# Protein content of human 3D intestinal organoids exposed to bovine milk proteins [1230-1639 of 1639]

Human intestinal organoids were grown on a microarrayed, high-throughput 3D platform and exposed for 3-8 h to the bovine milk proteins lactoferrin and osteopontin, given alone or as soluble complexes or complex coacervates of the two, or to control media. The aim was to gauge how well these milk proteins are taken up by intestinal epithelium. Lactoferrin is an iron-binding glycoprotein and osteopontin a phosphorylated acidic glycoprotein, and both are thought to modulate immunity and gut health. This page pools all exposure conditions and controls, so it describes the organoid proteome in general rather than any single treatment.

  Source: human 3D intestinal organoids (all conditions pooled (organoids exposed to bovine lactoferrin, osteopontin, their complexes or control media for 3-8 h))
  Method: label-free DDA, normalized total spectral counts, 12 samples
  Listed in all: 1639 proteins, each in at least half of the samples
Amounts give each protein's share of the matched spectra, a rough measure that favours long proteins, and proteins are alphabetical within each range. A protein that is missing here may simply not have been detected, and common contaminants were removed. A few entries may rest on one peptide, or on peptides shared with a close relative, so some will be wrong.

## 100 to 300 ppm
gene	description
ABCC3	ATP-binding cassette sub-family C member 3
ABCD3	ATP-binding cassette sub-family D member 3
ABCE1	ATP-binding cassette sub-family E member 1
ABHD10	Palmitoyl-protein thioesterase ABHD10, mitochondrial
ACOT11	Acyl-coenzyme A thioesterase 11
ACP1	Low molecular weight phosphotyrosine protein phosphatase
ACSF2	Medium-chain acyl-CoA ligase ACSF2, mitochondrial
ACTR1B	Beta-centractin
ADI1	Acireductone dioxygenase
ADSS2	Adenylosuccinate synthetase isozyme 2
AGFG1	Arf-GAP domain and FG repeat-containing protein 1
AGRN	Agrin
AIMP2	Aminoacyl tRNA synthase complex-interacting multifunctional protein 2
ALYREF	THO complex subunit 4
ANKS4B	Ankyrin repeat and SAM domain-containing protein 4B
API5	Apoptosis inhibitor 5
APOL2	Apolipoprotein L2
APRT	Adenine phosphoribosyltransferase
ARFGAP2	ADP-ribosylation factor GTPase-activating protein 2
ARFGAP3	ADP-ribosylation factor GTPase-activating protein 3
ARHGAP17	Rho GTPase-activating protein 17
ARHGEF16	Rho guanine nucleotide exchange factor 16
ARL6IP5	PRA1 family protein 3
ARL8B	ADP-ribosylation factor-like protein 8B
ATOX1	Copper transport protein ATOX1
ATP1B3	Sodium/potassium-transporting ATPase subunit beta-3
ATP5F1D	ATP synthase F(1) complex subunit delta, mitochondrial
ATP6V1E1	V-type proton ATPase subunit E 1
BAIAP2L1	BAR/IMD domain-containing adapter protein 2-like 1
BOLA2	BolA-like protein 2
BRI3BP	BRI3-binding protein
BTF3	Transcription factor BTF3
C11orf54	Ester hydrolase C11orf54
CAB39	Calcium-binding protein 39
CALU	Calumenin
CAMK2G	Calcium/calmodulin-dependent protein kinase type II subunit gamma
CAPN5	Calpain-5
CARM1	Histone-arginine methyltransferase CARM1
CCAR1	Cell division cycle and apoptosis regulator protein 1
CCDC6	Coiled-coil domain-containing protein 6
CD44	CD44 antigen
CD59	CD59 glycoprotein
CD9	CD9 antigen
CDC37	Hsp90 co-chaperone Cdc37
CDHR5	Cadherin-related family member 5
CEMIP2	Cell surface hyaluronidase CEMIP2
CHCHD2	Coiled-coil-helix-coiled-coil-helix domain-containing protein 2
CHCHD4	Mitochondrial intermembrane space import and assembly protein 40
CHD4	Chromodomain-helicase-DNA-binding protein 4
CHMP1A	Charged multivesicular body protein 1a
CHMP2B	Charged multivesicular body protein 2b
CHMP5	Charged multivesicular body protein 5
CHP1	Calcineurin B homologous protein 1
CIB1	Calcium and integrin-binding protein 1
CLIC4	Chloride intracellular channel protein 4
CLMN	Calmin
COASY	Bifunctional coenzyme A synthase
COG4	Conserved oligomeric Golgi complex subunit 4
COG5	Conserved oligomeric Golgi complex subunit 5
COL17A1	Collagen alpha-1(XVII) chain
COLGALT1	Procollagen galactosyltransferase 1
COPS3	COP9 signalosome complex subunit 3
COPS5	COP9 signalosome complex subunit 5
COPZ1	Coatomer subunit zeta-1
COQ6	Ubiquinone biosynthesis monooxygenase COQ6, mitochondrial
CPD	Carboxypeptidase D
CPOX	Oxygen-dependent coproporphyrinogen-III oxidase, mitochondrial
CRACD	Capping protein-inhibiting regulator of actin dynamics
CRK	Adapter molecule crk
CRYBG1	Beta/gamma crystallin domain-containing protein 1
CRYBG2	Beta/gamma crystallin domain-containing protein 2
CSTF2	Cleavage stimulation factor subunit 2
CTBP1	C-terminal-binding protein 1
CTSA	Lysosomal protective protein
CUL3	Cullin-3
CXADR	Coxsackievirus and adenovirus receptor
DAD1	Dolichyl-diphosphooligosaccharide--protein glycosyltransferase subunit DAD1
DCTD	Deoxycytidylate deaminase
DCTN3	Dynactin subunit 3
DCTPP1	dCTP pyrophosphatase 1
DDAH2	Putative hydrolase DDAH2
DDC	Aromatic-L-amino-acid decarboxylase
DENND4C	DENN domain-containing protein 4C
DHRS11	Dehydrogenase/reductase SDR family member 11
DLG1	Disks large homolog 1
DNAJB11	DnaJ homolog subfamily B member 11
DNAJC10	DnaJ homolog subfamily C member 10
DNAJC7	DnaJ homolog subfamily C member 7
DNAJC9	DnaJ homolog subfamily C member 9
DPM3	Dolichol-phosphate mannosyltransferase subunit 3
DSC2	Desmocollin-2
DST	Dystonin
DUSP3	Dual specificity protein phosphatase 3
DYNC1LI1	Cytoplasmic dynein 1 light intermediate chain 1
DYNC1LI2	Cytoplasmic dynein 1 light intermediate chain 2
ECHDC1	Ethylmalonyl-CoA decarboxylase
ECI2	Enoyl-CoA delta isomerase 2
EDC4	Enhancer of mRNA-decapping protein 4
EIF1AX	Eukaryotic translation initiation factor 1A, X-chromosomal
EIF5	Eukaryotic translation initiation factor 5
EMC1	ER membrane protein complex subunit 1
EMD	Emerin
EPS15	Epidermal growth factor receptor substrate 15
EPS15L1	Epidermal growth factor receptor substrate 15-like 1
ERH	Enhancer of rudimentary homolog
ERMP1	Endoplasmic reticulum metallopeptidase 1
ETF1	Eukaryotic peptide chain release factor subunit 1
ETFDH	Electron transfer flavoprotein-ubiquinone oxidoreductase, mitochondrial
EVPL	Envoplakin
EXOC4	Exocyst complex component 4
FADS2	Acyl-CoA 6-desaturase
FAM83B	Protein FAM83B
FBLIM1	Filamin-binding LIM protein 1
FBXO2	F-box only protein 2
FER1L6	Fer-1-like protein 6
FLOT1	Flotillin-1
GAK	Cyclin-G-associated kinase
GALM	Galactose mutarotase
GALNT1	Polypeptide N-acetylgalactosaminyltransferase 1
GALNT3	Polypeptide N-acetylgalactosaminyltransferase 3
GDPD3	Lysophospholipase D GDPD3
GET3	ATPase GET3
GFUS	GDP-L-fucose synthase
GHITM	Growth hormone-inducible transmembrane protein
GIPC2	PDZ domain-containing protein GIPC2
GLRX	Glutaredoxin-1
GNA13	Guanine nucleotide-binding protein subunit alpha-13
GNAS	Guanine nucleotide-binding protein G(s) subunit alpha isoforms XLas
GNS	N-acetylglucosamine-6-sulfatase
GPX2	Glutathione peroxidase 2
GSTT1	Glutathione S-transferase theta-1
H1-0	Histone H1.0
HEBP2	Heme-binding protein 2
HEPH	Hephaestin
HGS	Hepatocyte growth factor-regulated tyrosine kinase substrate
HIBADH	3-hydroxyisobutyrate dehydrogenase, mitochondrial
HINT1	Adenosine 5'-monophosphoramidase HINT1
HLA-DRB1	HLA class II histocompatibility antigen, DRB1 beta chain
HMOX2	Heme oxygenase 2
HPCAL1	Hippocalcin-like protein 1
HSD17B8	(3R)-3-hydroxyacyl-CoA dehydrogenase
HSPA4L	Heat shock 70 kDa protein 4L
HTATIP2	Protein HTATIP2
IDE	Insulin-degrading enzyme
IDH3G	Isocitrate dehydrogenase [NAD] subunit gamma, mitochondrial
IMPA1	Inositol monophosphatase 1
IPO4	Importin-4
IRGQ	Immunity-related GTPase family Q protein
ITPA	Inosine triphosphate pyrophosphatase
KHDRBS1	KH domain-containing, RNA-binding, signal transduction-associated protein 1
KIAA1217	Sickle tail protein homolog
LNPK	Endoplasmic reticulum junction formation protein lunapark
LSM7	U6 snRNA-associated Sm-like protein LSm7
LUC7L3	Luc7-like protein 3
LY75	Lymphocyte antigen 75
LYAR	Cell growth-regulating nucleolar protein
LYN	Tyrosine-protein kinase Lyn
LYPLA1	Acyl-protein thioesterase 1
LZIC	Protein LZIC
M6PR	Cation-dependent mannose-6-phosphate receptor
MACROH2A2	Core histone macro-H2A.2
MAN2A1	Alpha-mannosidase 2
MAP2K3	Dual specificity mitogen-activated protein kinase kinase 3
MAPRE2	Microtubule-associated protein RP/EB family member 2
MBOAT7	Membrane-bound acylglycerophosphatidylinositol O-acyltransferase MBOAT7
MCCC1	Methylcrotonoyl-CoA carboxylase subunit alpha, mitochondrial
MCM3	DNA replication licensing factor MCM3
MCTS1	Malignant T-cell-amplified sequence 1
MEP1A	Meprin A subunit alpha
MESD	LRP chaperone MESD
METAP2	Methionine aminopeptidase 2
MGAM2	Probable maltase-glucoamylase 2
MMUT	Methylmalonyl-CoA mutase, mitochondrial
MOB1B	MOB kinase activator 1B
MPI	Mannose-6-phosphate isomerase
MRPL12	Large ribosomal subunit protein bL12m
MRPS27	Small ribosomal subunit protein mS27
MRPS34	Small ribosomal subunit protein mS34
MRTO4	mRNA turnover protein 4 homolog
MTAP	S-methyl-5'-thioadenosine phosphorylase
MTX2	Metaxin-2
MYCBP	c-Myc-binding protein
MYDGF	Myeloid-derived growth factor
MYO1E	Unconventional myosin-Ie
MYO5B	Unconventional myosin-Vb
NAA15	N-alpha-acetyltransferase 15, NatA auxiliary subunit
NAGK	N-acetyl-D-glucosamine kinase
NAPG	Gamma-soluble NSF attachment protein
NDUFA10	NADH dehydrogenase [ubiquinone] 1 alpha subcomplex subunit 10, mitochondrial
NDUFA2	NADH dehydrogenase [ubiquinone] 1 alpha subcomplex subunit 2
NDUFA5	NADH dehydrogenase [ubiquinone] 1 alpha subcomplex subunit 5
NDUFA9	NADH dehydrogenase [ubiquinone] 1 alpha subcomplex subunit 9, mitochondrial
NDUFB10	NADH dehydrogenase [ubiquinone] 1 beta subcomplex subunit 10
NDUFS8	NADH dehydrogenase [ubiquinone] iron-sulfur protein 8, mitochondrial
NENF	Neudesin
NMT1	Glycylpeptide N-tetradecanoyltransferase 1
NOP2	28S rRNA (cytosine(4447)-C(5))-methyltransferase
NPTN	Neuroplastin
NSUN2	RNA cytosine C(5)-methyltransferase NSUN2
NT5C3A	Cytosolic 5'-nucleotidase 3A
NUBP1	Cytosolic Fe-S cluster assembly factor NUBP1
NUCB2	Nucleobindin-2
NUDCD1	NudC domain-containing protein 1
NUDT21	Cleavage and polyadenylation specificity factor subunit 5
NUMB	Protein numb homolog
NUP155	Nuclear pore complex protein Nup155
OCIAD1	OCIA domain-containing protein 1
PC	Pyruvate carboxylase, mitochondrial
PCYT1A	Choline-phosphate cytidylyltransferase A
PCYT2	Ethanolamine-phosphate cytidylyltransferase
PDCD10	Programmed cell death protein 10
PDCD6	Programmed cell death protein 6
PDS5B	Sister chromatid cohesion protein PDS5 homolog B
PFDN1	Prefoldin subunit 1
PGAM5	Serine/threonine-protein phosphatase PGAM5, mitochondrial
PITPNA	Phosphatidylinositol transfer protein alpha isoform
PLBD1	Phospholipase B-like 1
PLEKHA1	Pleckstrin homology domain-containing family A member 1
PMPCB	Mitochondrial-processing peptidase subunit beta
PNN	Pinin
PPM1A	Protein phosphatase 1A
PPM1G	Protein phosphatase 1G
PPP2CB	Serine/threonine-protein phosphatase 2A catalytic subunit beta isoform
PPP2R2A	Serine/threonine-protein phosphatase 2A 55 kDa regulatory subunit B alpha isoform
PPP4R1	Serine/threonine-protein phosphatase 4 regulatory subunit 1
PRKAG1	5'-AMP-activated protein kinase subunit gamma-1
PRMT5	Protein arginine N-methyltransferase 5
PRPF40A	Pre-mRNA-processing factor 40 homolog A
PRRC1	Protein PRRC1
PRXL2B	Prostamide/prostaglandin F synthase
PSMB2	Proteasome subunit beta type-2
PSMB3	Proteasome subunit beta type-3
PSMB6	Proteasome subunit beta type-6
PSMD14	26S proteasome non-ATPase regulatory subunit 14
PTCD3	Small ribosomal subunit protein mS39
PTER	N-acetyltaurine hydrolase
PTGES3	Prostaglandin E synthase 3
PYM1	Partner of Y14 and mago
QSOX1	Sulfhydryl oxidase 1
RAB2A	Ras-related protein Rab-2A
RAB35	Ras-related protein Rab-35
RAB3GAP2	Rab3 GTPase-activating protein non-catalytic subunit
RAD50	DNA repair protein RAD50
RALB	Ras-related protein Ral-B
RANBP1	Ran-specific GTPase-activating protein
RHOF	Rho-related GTP-binding protein RhoF
RHPN2	Rhophilin-2
RMDN1	Regulator of microtubule dynamics protein 1
RNF213	E3 ubiquitin-protein ligase RNF213
RPIA	Ribose-5-phosphate isomerase
RPL11	Large ribosomal subunit protein uL5
RPL22	Large ribosomal subunit protein eL22
RPL23	Large ribosomal subunit protein uL14
RPL29	Large ribosomal subunit protein eL29
RPL35	Large ribosomal subunit protein uL29
RPL36A	Large ribosomal subunit protein eL42
RPL36AL	Ribosomal protein eL42-like
RPS23	Small ribosomal subunit protein uS12
RPS26	Small ribosomal subunit protein eS26
RPS27L	Ribosomal protein eS27-like
RPSA2	Small ribosomal subunit protein uS2B
S100A16	Protein S100-A16
SACM1L	Phosphatidylinositol-3-phosphatase SAC1
SAMM50	Sorting and assembly machinery component 50 homolog
SARS2	Serine--tRNA ligase, mitochondrial
SART3	Spliceosome associated factor 3, U4/U6 recycling protein
SBDS	Ribosome maturation protein SBDS
SCFD1	Sec1 family domain-containing protein 1
SCRIB	Protein scribble homolog
SDCBP	Syntenin-1
SH3GLB2	Endophilin-B2
SH3KBP1	SH3 domain-containing kinase-binding protein 1
SLC12A7	Solute carrier family 12 member 7
SLC25A1	Tricarboxylate transport protein, mitochondrial
SMC1A	Structural maintenance of chromosomes protein 1A
SMS	Spermine synthase
SNRPB	Small nuclear ribonucleoprotein-associated proteins B and B'
SNU13	NHP2-like protein 1
SOD1	Superoxide dismutase [Cu-Zn]
SRP14	Signal recognition particle 14 kDa protein
SRP9	Signal recognition particle 9 kDa protein
SRSF6	Serine/arginine-rich splicing factor 6
SRSF7	Serine/arginine-rich splicing factor 7
SRSF9	Serine/arginine-rich splicing factor 9
SSBP1	Single-stranded DNA-binding protein, mitochondrial
SSR1	Translocon-associated protein subunit alpha
SSRP1	FACT complex subunit SSRP1
STARD10	START domain-containing protein 10
STAU1	Double-stranded RNA-binding protein Staufen homolog 1
STK24	Serine/threonine-protein kinase 24
STMN1	Stathmin
STT3A	Dolichyl-diphosphooligosaccharide--protein glycosyltransferase subunit STT3A
STT3B	Dolichyl-diphosphooligosaccharide--protein glycosyltransferase subunit STT3B
STXBP3	Syntaxin-binding protein 3
SULT1C2	Sulfotransferase 1C2
SWAP70	Switch-associated protein 70
SYPL1	Synaptophysin-like protein 1
TARDBP	TAR DNA-binding protein 43
TBC1D8B	TBC1 domain family member 8B
TBL2	Transducin beta-like protein 2
TCERG1	Transcription elongation regulator 1
TMED2	Transmembrane emp24 domain-containing protein 2
TMED4	Transmembrane emp24 domain-containing protein 4
TMED5	Transmembrane emp24 domain-containing protein 5
TMEM30A	Cell cycle control protein 50A
TMF1	TATA element modulatory factor
TNIK	TRAF2 and NCK-interacting protein kinase
TNPO1	Transportin-1
TOMM5	Mitochondrial import receptor subunit TOM5 homolog
TOR1AIP2	Torsin-1A-interacting protein 2
TP53I11	Tumor protein p53-inducible protein 11
TPT1	Translationally-controlled tumor protein
TRA2B	Transformer-2 protein homolog beta
TSFM	Elongation factor Ts, mitochondrial
TSN	Translin
TSNAX	Translin-associated protein X
TXNDC17	Thioredoxin domain-containing protein 17
U2AF2	Splicing factor U2AF 65 kDa subunit
U2SURP	U2 snRNP-associated SURP motif-containing protein
UBA3	NEDD8-activating enzyme E1 catalytic subunit
UBE2M	NEDD8-conjugating enzyme Ubc12
UNC45A	Protein unc-45 homolog A
UQCRH	Cytochrome b-c1 complex subunit 6, mitochondrial
VAMP8	Vesicle-associated membrane protein 8
VBP1	Prefoldin subunit 3
VTA1	Vacuolar protein sorting-associated protein VTA1 homolog
WASF2	Actin-binding protein WASF2
XPO7	Exportin-7
YKT6	Synaptobrevin homolog YKT6
YLPM1	YLP motif-containing protein 1
ZFR	Zinc finger RNA-binding protein
ZG16	Zymogen granule membrane protein 16

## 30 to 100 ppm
gene name	protein
ABCB7	Iron-sulfur clusters transporter ABCB7, mitochondrial
ABI1	Abl interactor 1
ACOT2	Acyl-coenzyme A thioesterase 2, mitochondrial
AP3D1	AP-3 complex subunit delta-1
ARHGEF10L	Rho guanine nucleotide exchange factor 10-like protein
ARPC1A	Actin-related protein 2/3 complex subunit 1A
ATP2B1	Plasma membrane calcium-transporting ATPase 1
BCAR1	Breast cancer anti-estrogen resistance protein 1
BDH2	Dehydrogenase/reductase SDR family member 6
CDC42BPB	Serine/threonine-protein kinase MRCK beta
CERT1	Ceramide transfer protein
CORO7	Coronin-7
CPSF6	Cleavage and polyadenylation specificity factor subunit 6
CSNK2B	Casein kinase II subunit beta
CTPS2	CTP synthase 2
DAP3	Small ribosomal subunit protein mS29
DDRGK1	DDRGK domain-containing protein 1
DDX42	ATP-dependent RNA helicase DDX42
DGKA	Diacylglycerol kinase alpha
DHRS7	Dehydrogenase/reductase SDR family member 7
DYNLL2	Dynein light chain 2, cytoplasmic
EIF3G	Eukaryotic translation initiation factor 3 subunit G
EIF4E	Eukaryotic translation initiation factor 4E
ELMOD2	ELMO domain-containing protein 2
ELOC	Elongin-C
FDX1	Adrenodoxin, mitochondrial
FNDC3A	Fibronectin type-III domain-containing protein 3A
GALK1	Galactokinase
GIPC1	PDZ domain-containing protein GIPC1
GMPR2	GMP reductase 2
GPS1	COP9 signalosome complex subunit 1
HMGCS2	Hydroxymethylglutaryl-CoA synthase, mitochondrial
ILVBL	2-hydroxyacyl-CoA lyase 2
LSM4	U6 snRNA-associated Sm-like protein LSm4
LSM8	U6 snRNA-associated Sm-like protein LSm8
LUZP1	Leucine zipper protein 1
MCM2	DNA replication licensing factor MCM2
ME2	NAD-dependent malic enzyme, mitochondrial
MRPL44	Large ribosomal subunit protein mL44
MTREX	Exosome RNA helicase MTR4
NCBP1	Nuclear cap-binding protein subunit 1
NDUFA13	NADH dehydrogenase [ubiquinone] 1 alpha subcomplex subunit 13
NDUFA6	NADH dehydrogenase [ubiquinone] 1 alpha subcomplex subunit 6
NDUFS6	NADH dehydrogenase [ubiquinone] iron-sulfur protein 6, mitochondrial
NUP93	Nuclear pore complex protein Nup93
PDIA5	Protein disulfide-isomerase A5
PON2	Serum paraoxonase/arylesterase 2
PPME1	Protein phosphatase methylesterase 1
PRKAA1	5'-AMP-activated protein kinase catalytic subunit alpha-1
PRPF3	U4/U6 small nuclear ribonucleoprotein Prp3
PSMD7	26S proteasome non-ATPase regulatory subunit 7
PSMD8	26S proteasome non-ATPase regulatory subunit 8
RAB18	Ras-related protein Rab-18
RAB5C	Ras-related protein Rab-5C
RNMT	mRNA cap guanine-N(7) methyltransferase
SEC23B	Protein transport protein Sec23B
SH3BGRL	Adapter SH3BGRL
SMAP	Small acidic protein
SNW1	SNW domain-containing protein 1
SPCS2	Signal peptidase complex subunit 2
SPTLC2	Serine palmitoyltransferase 2
SRP54	Signal recognition particle subunit SRP54
SRSF11	Serine/arginine-rich splicing factor 11
ST14	Suppressor of tumorigenicity 14 protein
SYNGR2	Synaptogyrin-2
SYTL4	Synaptotagmin-like protein 4
TBCB	Tubulin-folding cofactor B
TGM2	Protein-glutamine gamma-glutamyltransferase 2
TM9SF4	Transmembrane 9 superfamily member 4
TMCO1	Calcium load-activated calcium channel
TMT1B	Thiol S-methyltransferase TMT1B
UBA2	SUMO-activating enzyme subunit 2
UBE2Z	Ubiquitin-conjugating enzyme E2 Z
USP15	Ubiquitin carboxyl-terminal hydrolase 15
VAMP3	Vesicle-associated membrane protein 3
VPS37B	Vacuolar protein sorting-associated protein 37B
WARS1	Tryptophan--tRNA ligase, cytoplasmic
ZC3HAV1	Zinc finger CCCH-type antiviral protein 1